== Sft2d2 (Vesicle transport protein SFT2B) in Mus musculus ==

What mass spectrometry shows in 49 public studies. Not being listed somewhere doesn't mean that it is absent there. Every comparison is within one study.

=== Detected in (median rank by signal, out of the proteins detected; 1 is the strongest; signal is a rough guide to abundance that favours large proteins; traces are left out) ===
- sciatic nerve: rank 1300 of 6400 (3 studies, 1100 to 1600)
- dorsal root ganglion: rank 2400 of 8800 (2 studies, 2300 to 2400)
- kidney: rank 2400 of 7000 (6 studies, 1000 to 4500)
- pancreas: rank 2600 of 7400 (2 studies, 2000 to 3200)
- intestinal epithelial cells: rank 2800 of 7300 (1 study)
- oocytes: rank 2700 of 4800 (2 studies, 2400 to 3000)
- submandibular gland: rank 2500 of 3900 (1 study)
- spinal cord macrophages: rank 3800 of 8400 (1 study)
- stomach: rank 3700 of 8000 (2 studies, 2800 to 4700)
- microglia: rank 3900 of 8500 (2 studies, 2800 to 5100)
- gastric epithelial cells: rank 2800 of 4400 (1 study)
- intestine: rank 3800 of 8000 (1 study)
- proximal colon: rank 3400 of 5900 (1 study)
- brown adipose tissue: rank 3400 of 6100 (3 studies, 2500 to 4800)
- small intestine epithelium: rank 3100 of 4900 (1 study)
- liver: rank 3500 of 6200 (7 studies, 2800 to 4000)
- brain: rank 3900 of 7200 (4 studies, 2800 to 5200)
- mast cells: rank 3700 of 6600 (1 study)
- cortex: rank 3800 of 6700 (1 study)
- spleen: rank 4300 of 8200 (2 studies, 3800 to 4700)
- cardiomyocytes: rank 3500 of 5500 (1 study)
- distal colon: rank 3600 of 6000 (1 study)
- heart: rank 3400 of 5200 (2 studies, 3000 to 3800)
- IMG microglial cells: rank 4200 of 7700 (2 studies, 3600 to 4700)
- hepatoma cells: rank 4500 of 8600 (1 study)
- colon epithelium (Mus musculus with Citrobacter rodentium): rank 3900 of 6300 (1 study)
- small intestine: rank 4100 of 6900 (1 study)
- cardiac outflow tract: rank 4000 of 6200 (1 study)
- lung: rank 4600 of 7900 (1 study)
- cerebral cortex: rank 4300 of 6600 (1 study)
- brain endothelial cells: rank 4500 of 7200 (1 study)
- thoracic aorta: rank 4700 of 7900 (1 study)
- BV-2 cells: rank 5200 of 8100 (1 study)
- subcutaneous adipose tissue: rank 5500 of 8700 (1 study)
- colon: rank 5400 of 8200 (2 studies, 5000 to 5700)
- visceral adipose tissue: rank 5700 of 8700 (1 study)

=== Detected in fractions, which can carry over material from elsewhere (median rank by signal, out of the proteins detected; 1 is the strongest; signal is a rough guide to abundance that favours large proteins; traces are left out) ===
- brain and spinal cord, myelin: rank 990 of 4400 (1 study)

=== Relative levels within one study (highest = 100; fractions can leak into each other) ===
- sciatic nerve 100, dorsal spinal cord 50, dorsal root ganglion 36
- fractions of 4T1 cells: 2800 g pellet 100, large extracellular vesicles 54, motile vesicles 46, blebbisomes 45, down to small extracellular vesicles 27

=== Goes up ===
- B cells purified from lymph nodes of adult C57BL/6 mice; anti-CD40 (40 h) vs naive: 2.3-fold (n=3)
- B cells purified from lymph nodes of adult C57BL/6 mice; anti-CD40 + IL-4 (40 h) vs naive: 2.4-fold (n=3)
- mouse EPP2 pancreatic cancer cells with doxycycline-induced Cas9; Ctu1 knockout vs control, both with 50 nM rapamycin: 1.7-fold (n=5)
- mouse EPP2 pancreatic cancer cells with doxycycline-induced Cas9; Elp3 knockout vs control, both with 50 nM rapamycin: 1.9-fold (n=5)
- mouse EPP2 pancreatic cancer cells with doxycycline-induced Cas9; 50 nM rapamycin (40 h) vs DMSO in Ctu1 knockout cells: 1.6-fold (n=5)
- mouse EPP2 pancreatic cancer cells with doxycycline-induced Cas9; 50 nM rapamycin (40 h) vs DMSO in Elp3 knockout cells: 1.7-fold (n=5)
- kidney of C57BL/6J mice; 4 weeks vs 1 week of age: 1.8-fold (n=10)
- splenic B cells from adult C57BL/6J mice; fluvastatin pre-treatment vs none, both LPS + IL-4 in normal medium: 1.9-fold (n=4)

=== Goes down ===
- primary B cells from mouse lymph nodes; activated vs naive: quantified only in Naive (n=3)
- immortalized adult-derived mouse microglial (IMG) cells; LPS (24 h) vs untreated, in wild type cells: 2.1-fold (n=3)
- immortalized adult-derived mouse microglial (IMG) cells; LPS (24 h) vs untreated, in Kdm5b knockout cells: 2.3-fold (n=3)
- liver of mice; high-fat diet vs normal chow diet: 1.5-fold (n=8)
- oocytes isolated from mouse ovaries; postnatal day 5 vs day 2: 3.5-fold (n=6)
- sciatic nerve of 4-week-old male mice; spared nerve injury vs sham surgery, 14 days after: 1.7-fold (n=6)

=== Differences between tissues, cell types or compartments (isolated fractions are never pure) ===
- extracellular vesicles from mouse 4T1 breast cancer cells; MoVes vs small EVs: 1.9-fold higher (n=3)